TGGT1_294800A – Elongation factor 1-alpha in Toxoplasma gondii [S7UIZ8]

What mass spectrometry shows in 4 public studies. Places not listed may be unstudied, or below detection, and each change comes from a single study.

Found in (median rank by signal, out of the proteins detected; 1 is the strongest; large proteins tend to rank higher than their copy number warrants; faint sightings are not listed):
- cultured cells	rank 1 of 2600 (1 study)
- tachyzoites	rank 25 of 5300 (1 study)

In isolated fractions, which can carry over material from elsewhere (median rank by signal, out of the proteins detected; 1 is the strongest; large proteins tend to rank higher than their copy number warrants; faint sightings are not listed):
- tachyzoites, ectosomes	rank 11 of 230 (1 study)

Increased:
- Toxoplasma gondii infection vs uninfected [cultured human cells]: 9× (n=6)
- Toxoplasma gondii infection vs uninfected [mitochondria enriched from cultured human cells]: quantified only in infected (n=3)